# Polar metabolites in raw Imperator carrot (Daucus carota) by negative-mode HILIC LC-MS

Imperator carrots from grocery stores were prepared as eaten, cut up, freeze-dried and ground before analysis of small polar compounds. Carrot roots store sugar mainly as sucrose. In this method ionization efficiency varies between compounds, so ranks are not direct amounts.

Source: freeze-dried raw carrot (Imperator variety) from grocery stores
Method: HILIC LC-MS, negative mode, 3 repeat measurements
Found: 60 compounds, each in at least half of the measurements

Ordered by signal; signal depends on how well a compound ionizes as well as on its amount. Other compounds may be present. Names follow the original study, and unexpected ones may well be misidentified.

Malic acid
Sucrose
Quinic acid
Glucose
Pentonic acid (tentative)
Fructose
Sedoheptulose
Tartaric acid
Threonic acid
Malonic acid
Succinic acid
Erythronic acid (tentative)
Gulonic acid (tentative)
myo-Inositol
Fumaric acid
2-Isopropylmalic acid
Glyceric acid
Arabonic acid or Xylonic acid
Gluconic acid
3-Hydroxy-3-methylglutaric acid
Galactonic acid
Glucoheptose
2,3-Dihydroxy-2-methylbutyric acid
2,3-Dihydroxyisovaleric acid
Glycerophosphoglycerol
Glucuronic acid
Erythritol
2-Hydroxyadipic acid
3-Deoxy-D-manno-octulosonic acid
Ribitol
Methylsuccinic acid
Arabitol or Xylitol
2R,3R-Dihydroxybutyric acid
Glucaric acid
Glucose 6-phosphate
Glycerophosphoinositol (tentative)
Maleic acid
2,4-Dihydroxybutyric acid
Tartronic acid
Glucosamine 6-phosphate
Salicylic acid
3-Dehydroshikimic acid
Glutaric acid
Arabinose
UDP-glucose
3-Methylglutaric acid or 2-Methylglutaric acid
UMP
Dehydroascorbic acid
Ribulose or Xylulose
2-Hydroxybehenic acid
Orotic acid
Ribose
Inositol 1-phosphate
3-Hydroxysuberic acid
UDP-galactose
3-Methyl-2-oxobutanoic acid
Galactose 1-phosphate
4-Hydroxybutyric acid
UDP-N-acetylglucosamine or UDP-N-acetylgalactosamine
N-Acetylglucosamine 6-phosphate

Sucrose ranks second and clearly outranks glucose and fructose, consistent with a storage root. Quinic acid is prominent; it is related to the chlorogenic acids typical of carrot.